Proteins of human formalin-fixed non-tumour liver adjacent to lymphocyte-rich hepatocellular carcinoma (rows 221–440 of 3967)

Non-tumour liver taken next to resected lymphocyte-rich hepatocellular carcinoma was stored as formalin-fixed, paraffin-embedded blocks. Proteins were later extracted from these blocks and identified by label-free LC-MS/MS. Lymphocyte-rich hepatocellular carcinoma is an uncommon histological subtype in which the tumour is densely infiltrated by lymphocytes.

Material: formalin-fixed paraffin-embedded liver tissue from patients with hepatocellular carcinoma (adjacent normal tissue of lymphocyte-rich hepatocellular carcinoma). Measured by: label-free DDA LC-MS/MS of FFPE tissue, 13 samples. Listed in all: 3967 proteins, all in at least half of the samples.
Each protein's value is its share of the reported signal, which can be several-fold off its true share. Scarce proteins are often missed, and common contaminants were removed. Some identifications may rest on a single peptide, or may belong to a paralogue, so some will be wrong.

221. RPL13A (Large ribosomal subunit protein uL13) [P40429]	770 ppm
222. RPS2 (Small ribosomal subunit protein uS5) [P15880]	760 ppm
223. UGT1A6 (UDP-glucuronosyltransferase 1A6) [P19224]	760 ppm
224. PIPOX (Peroxisomal sarcosine oxidase) [Q9P0Z9]	760 ppm
225. FLNA (Filamin-A) [P21333]	760 ppm
226. CNDP2 (Cytosolic non-specific dipeptidase) [Q96KP4]	750 ppm
227. ADH5 (Alcohol dehydrogenase class-3) [P11766]	750 ppm
228. TUBB (Tubulin beta chain) [P07437]	740 ppm
229. FH (Fumarate hydratase, mitochondrial) [P07954]	740 ppm
230. UROC1 (Urocanate hydratase) [Q96N76]	730 ppm
231. NNT (NAD(P) transhydrogenase, mitochondrial) [Q13423]	730 ppm
232. HNRNPK (Heterogeneous nuclear ribonucleoprotein K) [P61978]	730 ppm
233. CRYZ (Quinone oxidoreductase) [Q08257]	730 ppm
234. POR (NADPH--cytochrome P450 reductase) [P16435]	730 ppm
235. CYCS (Cytochrome c) [P99999]	730 ppm
236. PNPO (Pyridoxine-5'-phosphate oxidase) [Q9NVS9]	720 ppm
237. HSPG2 (Basement membrane-specific heparan sulfate proteoglycan core protein) [P98160]	720 ppm
238. C4B (Complement C4-B) [P0C0L5]	720 ppm
239. HNRNPM (Heterogeneous nuclear ribonucleoprotein M) [P52272]	720 ppm
240. GSTM5 (Glutathione S-transferase Mu 5) [P46439]	710 ppm
241. RPS16 (Small ribosomal subunit protein uS9) [P62249]	710 ppm
242. LCP1 (Plastin-2) [P13796]	700 ppm
243. UQCRC1 (Cytochrome b-c1 complex subunit 1, mitochondrial) [P31930]	700 ppm
244. PFKL (ATP-dependent 6-phosphofructokinase, liver type) [P17858]	690 ppm
245. PSAT1 (Phosphoserine aminotransferase) [Q9Y617]	690 ppm
246. FLNB (Filamin-B) [O75369]	690 ppm
247. IQGAP2 (Ras GTPase-activating-like protein IQGAP2) [Q13576]	690 ppm
248. DMGDH (Dimethylglycine dehydrogenase, mitochondrial) [Q9UI17]	690 ppm
249. GLYAT (Glycine N-acyltransferase) [Q6IB77]	680 ppm
250. SPTAN1 (Spectrin alpha chain, non-erythrocytic 1) [Q13813]	680 ppm
251. BHMT2 (S-methylmethionine--homocysteine S-methyltransferase BHMT2) [Q9H2M3]	680 ppm
252. LMNA (Prelamin-A/C) [P02545]	680 ppm
253. CYP1A2 (Cytochrome P450 1A2) [P05177]	670 ppm
254. GBE1 (1,4-alpha-glucan-branching enzyme) [Q04446]	670 ppm
255. SLC25A5 (ADP/ATP translocase 2) [P05141]	670 ppm
256. RPL23A (Large ribosomal subunit protein uL23) [P62750]	670 ppm
257. ATP5PO (ATP synthase peripheral stalk subunit OSCP, mitochondrial) [P48047]	660 ppm
258. PKM (Pyruvate kinase PKM) [P14618]	660 ppm
259. RPL4 (Large ribosomal subunit protein uL4) [P36578]	660 ppm
260. UPB1 (Beta-ureidopropionase) [Q9UBR1]	650 ppm
261. APRT (Adenine phosphoribosyltransferase) [P07741]	650 ppm
262. RPL27A (Large ribosomal subunit protein uL15) [P46776]	640 ppm
263. SUB1 (Activated RNA polymerase II transcriptional coactivator p15) [P53999]	640 ppm
264. TKT (Transketolase) [P29401]	640 ppm
265. RPS15A (Small ribosomal subunit protein uS8) [P62244]	640 ppm
266. ACOT1 (Acyl-coenzyme A thioesterase 1) [Q86TX2]	640 ppm
267. PDIA3 (Protein disulfide-isomerase A3) [P30101]	630 ppm
268. HSPA1B (Heat shock 70 kDa protein 1B) [P0DMV9]	630 ppm
269. DDAH1 (N(G),N(G)-dimethylarginine dimethylaminohydrolase 1) [O94760]	630 ppm
270. AIFM1 (Apoptosis-inducing factor 1, mitochondrial) [O95831]	630 ppm
271. TALDO1 (Transaldolase) [P37837]	630 ppm
272. RPL22 (Large ribosomal subunit protein eL22) [P35268]	620 ppm
273. SNX2 (Sorting nexin-2) [O60749]	620 ppm
274. CRYL1 (Lambda-crystallin homolog) [Q9Y2S2]	620 ppm
275. ACADSB (Short/branched chain specific acyl-CoA dehydrogenase, mitochondrial) [P45954]	620 ppm
276. NAPRT (Nicotinate phosphoribosyltransferase) [Q6XQN6]	620 ppm
277. UQCRC2 (Cytochrome b-c1 complex subunit 2, mitochondrial) [P22695]	610 ppm
278. SLC25A20 (Mitochondrial carnitine/acylcarnitine carrier protein) [O43772]	610 ppm
279. H2BC17 (Histone H2B type 1-O) [P23527]	610 ppm
280. GDI2 (Rab GDP dissociation inhibitor beta) [P50395]	610 ppm
281. MTCH2 (Mitochondrial carrier homolog 2) [Q9Y6C9]	610 ppm
282. TXN (Thioredoxin) [P10599]	610 ppm
283. ACTN1 (Alpha-actinin-1) [P12814]	610 ppm
284. MGST1 (Microsomal glutathione S-transferase 1) [P10620]	600 ppm
285. AK4 (Adenylate kinase 4, mitochondrial) [P27144]	600 ppm
286. ACOX1 (Peroxisomal acyl-coenzyme A oxidase 1) [Q15067]	600 ppm
287. RRBP1 (Ribosome-binding protein 1) [Q9P2E9]	590 ppm
288. CTH (Cystathionine gamma-lyase) [P32929]	590 ppm
289. MDH1 (Malate dehydrogenase, cytoplasmic) [P40925]	590 ppm
290. FMO5 (Flavin-containing monooxygenase 5) [P49326]	590 ppm
291. TYMP (Thymidine phosphorylase) [P19971]	580 ppm
292. RPS8 (Small ribosomal subunit protein eS8) [P62241]	580 ppm
293. ALDH1B1 (Aldehyde dehydrogenase X, mitochondrial) [P30837]	570 ppm
294. GLDC (Glycine dehydrogenase (decarboxylating), mitochondrial) [P23378]	570 ppm
295. ANPEP (Aminopeptidase N) [P15144]	570 ppm
296. TLN1 (Talin-1) [Q9Y490]	570 ppm
297. HP (Haptoglobin) [P00738]	570 ppm
298. CCT8 (T-complex protein 1 subunit theta) [P50990]	560 ppm
299. SPRYD4 (SPRY domain-containing protein 4) [Q8WW59]	560 ppm
300. ALDH8A1 (2-aminomuconic semialdehyde dehydrogenase) [Q9H2A2]	560 ppm
301. SDHA (Succinate dehydrogenase [ubiquinone] flavoprotein subunit, mitochondrial) [P31040]	560 ppm
302. RPL12 (Large ribosomal subunit protein uL11) [P30050]	550 ppm
303. MAT2A (S-adenosylmethionine synthase isoform type-2) [P31153]	550 ppm
304. PGD (6-phosphogluconate dehydrogenase, decarboxylating) [P52209]	550 ppm
305. MMUT (Methylmalonyl-CoA mutase, mitochondrial) [P22033]	550 ppm
306. MYH9 (Myosin-9) [P35579]	550 ppm
307. GSTK1 (Glutathione S-transferase kappa 1) [Q9Y2Q3]	540 ppm
308. SCCPDH (Saccharopine dehydrogenase-like oxidoreductase) [Q8NBX0]	540 ppm
309. RPLP0 (Large ribosomal subunit protein uL10) [P05388]	540 ppm
310. MSN (Moesin) [P26038]	530 ppm
311. UGT2B15 (UDP-glucuronosyltransferase 2B15) [P54855]	530 ppm
312. NIT2 (Omega-amidase NIT2) [Q9NQR4]	530 ppm
313. ACO2 (Aconitate hydratase, mitochondrial) [Q99798]	530 ppm
314. TMT1A (Thiol S-methyltransferase TMT1A) [Q9H8H3]	520 ppm
315. ECI1 (Enoyl-CoA delta isomerase 1, mitochondrial) [P42126]	520 ppm
316. CYP27A1 (Sterol 26-hydroxylase, mitochondrial) [Q02318]	520 ppm
317. CYB5R3 (NADH-cytochrome b5 reductase 3) [P00387]	520 ppm
318. ALDH5A1 (Succinate-semialdehyde dehydrogenase, mitochondrial) [P51649]	520 ppm
319. ANXA2 (Annexin A2) [P07355]	520 ppm
320. HNRNPC (Heterogeneous nuclear ribonucleoproteins C1/C2) [P07910]	510 ppm
321. DLST (Dihydrolipoyllysine-residue succinyltransferase component of 2-oxoglutarate dehydrogenase complex, mitochondrial) [P36957]	510 ppm
322. CA1 (Carbonic anhydrase 1) [P00915]	510 ppm
323. ACTN4 (Alpha-actinin-4) [O43707]	510 ppm
324. ACAD11 (Acyl-CoA dehydrogenase family member 11) [Q709F0]	510 ppm
325. SANBR (SANT and BTB domain regulator of class switch recombination) [Q6NSI8]	510 ppm
326. FGB (Fibrinogen beta chain) [P02675]	490 ppm
327. CYP4A11 (Cytochrome P450 4A11) [Q02928]	490 ppm
328. MT-CO2 (Cytochrome c oxidase subunit 2) [P00403]	490 ppm
329. RPL6 (Large ribosomal subunit protein eL6) [Q02878]	490 ppm
330. PSMA1 (Proteasome subunit alpha type-1) [P25786]	490 ppm
331. RPS18 (Small ribosomal subunit protein uS13) [P62269]	490 ppm
332. MTARC2 (Mitochondrial amidoxime reducing component 2) [Q969Z3]	480 ppm
333. RPS11 (Small ribosomal subunit protein uS17) [P62280]	480 ppm
334. TGM2 (Protein-glutamine gamma-glutamyltransferase 2) [P21980]	480 ppm
335. HNRNPR (Heterogeneous nuclear ribonucleoprotein R) [O43390]	480 ppm
336. LLGL1 (Lethal(2) giant larvae protein homolog 1) [Q15334]	480 ppm
337. BLVRB (Flavin reductase (NADPH)) [P30043]	480 ppm
338. CYP2D6 (Cytochrome P450 2D6) [P10635]	470 ppm
339. GCDH (Glutaryl-CoA dehydrogenase, mitochondrial) [Q92947]	470 ppm
340. ETFA (Electron transfer flavoprotein subunit alpha, mitochondrial) [P13804]	470 ppm
341. MTTP (Microsomal triglyceride transfer protein large subunit) [P55157]	460 ppm
342. RAB14 (Ras-related protein Rab-14) [P61106]	460 ppm
343. CFL1 (Cofilin-1) [P23528]	460 ppm
344. CCT3 (T-complex protein 1 subunit gamma) [P49368]	460 ppm
345. ECHDC2 (Enoyl-CoA hydratase domain-containing protein 2, mitochondrial) [Q86YB7]	460 ppm
346. SUCLG2 (Succinate--CoA ligase [GDP-forming] subunit beta, mitochondrial) [Q96I99]	450 ppm
347. APOE (Apolipoprotein E) [P02649]	450 ppm
348. TAP1 (Antigen peptide transporter 1) [Q03518]	450 ppm
349. PRDX3 (Thioredoxin-dependent peroxide reductase, mitochondrial) [P30048]	450 ppm
350. CCT5 (T-complex protein 1 subunit epsilon) [P48643]	450 ppm
351. PDIA4 (Protein disulfide-isomerase A4) [P13667]	450 ppm
352. SERPINA1 (Alpha-1-antitrypsin) [P01009]	450 ppm
353. GSTM4 (Glutathione S-transferase Mu 4) [Q03013]	440 ppm
354. PAH (Phenylalanine-4-hydroxylase) [P00439]	440 ppm
355. ALDH3A2 (Aldehyde dehydrogenase family 3 member A2) [P51648]	440 ppm
356. H1-5 (Histone H1.5) [P16401]	440 ppm
357. HNRNPA3 (Heterogeneous nuclear ribonucleoprotein A3) [P51991]	440 ppm
358. DHX9 (ATP-dependent RNA helicase A) [Q08211]	440 ppm
359. SFXN1 (Sideroflexin-1) [Q9H9B4]	440 ppm
360. DHRS1 (Dehydrogenase/reductase SDR family member 1) [Q96LJ7]	430 ppm
361. NCL (Nucleolin) [P19338]	430 ppm
362. SDHB (Succinate dehydrogenase [ubiquinone] iron-sulfur subunit, mitochondrial) [P21912]	430 ppm
363. PGRMC1 (Membrane-associated progesterone receptor component 1) [O00264]	430 ppm
364. LRP1 (Prolow-density lipoprotein receptor-related protein 1) [Q07954]	430 ppm
365. SLC25A3 (Solute carrier family 25 member 3) [Q00325]	430 ppm
366. ALDOA (Fructose-bisphosphate aldolase A) [P04075]	420 ppm
367. LGALS4 (Galectin-4) [P56470]	420 ppm
368. RPS19 (Small ribosomal subunit protein eS19) [P39019]	410 ppm
369. A2M (Alpha-2-macroglobulin) [P01023]	410 ppm
370. NDRG2 (Protein NDRG2) [Q9UN36]	410 ppm
371. RPL17 (Large ribosomal subunit protein uL22) [P18621]	410 ppm
372. OGFOD1 (Prolyl 3-hydroxylase OGFOD1) [Q8N543]	410 ppm
373. NNMT (Nicotinamide N-methyltransferase) [P40261]	410 ppm
374. FGG (Fibrinogen gamma chain) [P02679]	410 ppm
375. SOD2 (Superoxide dismutase [Mn], mitochondrial) [P04179]	400 ppm
376. AASS (Alpha-aminoadipic semialdehyde synthase, mitochondrial) [Q9UDR5]	400 ppm
377. PNP (Purine nucleoside phosphorylase) [P00491]	400 ppm
378. RAB7A (Ras-related protein Rab-7a) [P51149]	400 ppm
379. RPS10 (Small ribosomal subunit protein eS10) [P46783]	400 ppm
380. PRKCSH (Glucosidase 2 subunit beta) [P14314]	400 ppm
381. ARF3 (ADP-ribosylation factor 3) [P61204]	400 ppm
382. DBI (Acyl-CoA-binding protein) [P07108]	400 ppm
383. RPL36 (Large ribosomal subunit protein eL36) [Q9Y3U8]	400 ppm
384. RAP1A (Ras-related protein Rap-1A) [P62834]	390 ppm
385. DDX39B (Spliceosome RNA helicase DDX39B) [Q13838]	390 ppm
386. OPLAH (5-oxoprolinase) [O14841]	390 ppm
387. H6PD (GDH/6PGL endoplasmic bifunctional protein) [O95479]	390 ppm
388. FTH1 (Ferritin heavy chain) [P02794]	390 ppm
389. HADH (Hydroxyacyl-coenzyme A dehydrogenase, mitochondrial) [Q16836]	390 ppm
390. RPL7A (Large ribosomal subunit protein eL8) [P62424]	390 ppm
391. RPS17 (Small ribosomal subunit protein eS17) [P08708]	380 ppm
392. CBS (Cystathionine beta-synthase) [P35520]	380 ppm
393. UBA1 (Ubiquitin-like modifier-activating enzyme 1) [P22314]	380 ppm
394. FDPS (Farnesyl pyrophosphate synthase) [P14324]	380 ppm
395. DNPEP (Aspartyl aminopeptidase) [Q9ULA0]	380 ppm
396. PSME2 (Proteasome activator complex subunit 2) [Q9UL46]	380 ppm
397. HMGB1 (High mobility group protein B1) [P09429]	380 ppm
398. SEC14L2 (SEC14-like protein 2) [O76054]	370 ppm
399. VTN (Vitronectin) [P04004]	370 ppm
400. SERPINC1 (Antithrombin-III) [P01008]	370 ppm
401. EFTUD2 (116 kDa U5 small nuclear ribonucleoprotein component) [Q15029]	370 ppm
402. GALM (Galactose mutarotase) [Q96C23]	370 ppm
403. AKR1C4 (Aldo-keto reductase family 1 member C4) [P17516]	370 ppm
404. CAPN1 (Calpain-1 catalytic subunit) [P07384]	370 ppm
405. RBBP4 (Histone-binding protein RBBP4) [Q09028]	370 ppm
406. DPYSL3 (Dihydropyrimidinase-related protein 3) [Q14195]	370 ppm
407. YWHAZ (14-3-3 protein zeta/delta) [P63104]	360 ppm
408. PHYH (Phytanoyl-CoA dioxygenase, peroxisomal) [O14832]	360 ppm
409. WDR37 (WD repeat-containing protein 37) [Q9Y2I8]	360 ppm
410. GNAI2 (Guanine nucleotide-binding protein G(i) subunit alpha-2) [P04899]	360 ppm
411. SUOX (Sulfite oxidase, mitochondrial) [P51687]	360 ppm
412. PABPC1 (Polyadenylate-binding protein 1) [P11940]	360 ppm
413. A1BG (Alpha-1B-glycoprotein) [P04217]	350 ppm
414. LGALS1 (Galectin-1) [P09382]	350 ppm
415. DDOST (Dolichyl-diphosphooligosaccharide--protein glycosyltransferase 48 kDa subunit) [P39656]	350 ppm
416. RAB5A (Ras-related protein Rab-5A) [P20339]	350 ppm
417. ACSL5 (Long-chain-fatty-acid--CoA ligase 5) [Q9ULC5]	350 ppm
418. PLEC (Plectin) [Q15149]	350 ppm
419. TMT1B (Thiol S-methyltransferase TMT1B) [Q6UX53]	350 ppm
420. CYP4F2 (Cytochrome P450 4F2) [P78329]	350 ppm
421. CYP4F3 (Cytochrome P450 4F3) [Q08477]	350 ppm
422. DECR2 (Peroxisomal 2,4-dienoyl-CoA reductase [(3E)-enoyl-CoA-producing]) [Q9NUI1]	350 ppm
423. MYO1B (Unconventional myosin-Ib) [O43795]	350 ppm
424. DDX17 (Probable ATP-dependent RNA helicase DDX17) [Q92841]	350 ppm
425. CCT4 (T-complex protein 1 subunit delta) [P50991]	350 ppm
426. COL1A2 (Collagen alpha-2(I) chain) [P08123]	350 ppm
427. MCCC1 (Methylcrotonoyl-CoA carboxylase subunit alpha, mitochondrial) [Q96RQ3]	340 ppm
428. RPL24 (Large ribosomal subunit protein eL24) [P83731]	340 ppm
429. PCCA (Propionyl-CoA carboxylase alpha chain, mitochondrial) [P05165]	340 ppm
430. PGRMC2 (Membrane-associated progesterone receptor component 2) [O15173]	340 ppm
431. RPN1 (Dolichyl-diphosphooligosaccharide--protein glycosyltransferase subunit 1) [P04843]	340 ppm
432. ORM1 (Alpha-1-acid glycoprotein 1) [P02763]	340 ppm
433. ARPC4 (Actin-related protein 2/3 complex subunit 4) [P59998]	340 ppm
434. SPTBN1 (Spectrin beta chain, non-erythrocytic 1) [Q01082]	340 ppm
435. APEH (Acylamino-acid-releasing enzyme) [P13798]	340 ppm
436. CAVIN4 (Caveolae-associated protein 4) [Q5BKX8]	340 ppm
437. ISOC1 (Isochorismatase domain-containing protein 1) [Q96CN7]	340 ppm
438. IGKC (Immunoglobulin kappa constant) [P01834]	340 ppm
439. APOA1 (Apolipoprotein A-I) [P02647]	330 ppm
440. CCT7 (T-complex protein 1 subunit eta) [Q99832]	330 ppm